Arabidopsis thaliana MSI2 WD-40 repeat-containing protein MSI2

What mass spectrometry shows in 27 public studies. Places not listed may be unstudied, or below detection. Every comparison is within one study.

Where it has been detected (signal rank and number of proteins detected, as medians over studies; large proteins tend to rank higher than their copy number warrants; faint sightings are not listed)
- cell suspension culture: #700 of 4800 (1 study)
- mature pollen: #680 of 3700 (1 study)
- cultured cells: #1300 of 3500 (3 studies, 840 to 1600)
- shoot: #2200 of 5300 (2 studies, 1600 to 2800)
- root: #2500 of 6600 (5 studies, 1300 to 4300)
- seedling: #2500 of 5800 (7 studies, 440 to 3500)
- leaf: #2100 of 3600 (2 studies, 1900 to 2300)
- seed: #3100 of 7800 (1 study)
- whole plant: #2400 of 4300 (2 studies, 2200 to 2500)
- leaf epidermis (Arabidopsis thaliana with Fusarium graminearum): #2400 of 3600 (1 study)

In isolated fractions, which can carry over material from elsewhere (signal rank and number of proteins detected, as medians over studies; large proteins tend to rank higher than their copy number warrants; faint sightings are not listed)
- cell suspension culture, soluble fraction: #1100 of 6000 (1 study)

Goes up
- imbibed (48 h) vs after-ripened seeds, monosomal fraction, in seeds of Arabidopsis thaliana accession Cvi-0: 2.1× (n=3)
- gun1-101 clpc1 double mutant (20 days) vs wild type (11 days), in seedlings of Arabidopsis thaliana Col-0: quantified only in gun1 clpc1 double (n=3)
- 24 h white light vs 0 h (etiolated), in whole seedlings of Arabidopsis thaliana Col-0 grown 3 days in the dark: 2.3× (n=3)
- 96 h white light vs 0 h (etiolated), in whole seedlings of Arabidopsis thaliana Col-0 grown 3 days in the dark: 2.1× (n=3)
- 150 mM NaCl for 2 days vs untreated, in Col-0, in seedlings of Arabidopsis thaliana Col-0: 3× (n=3)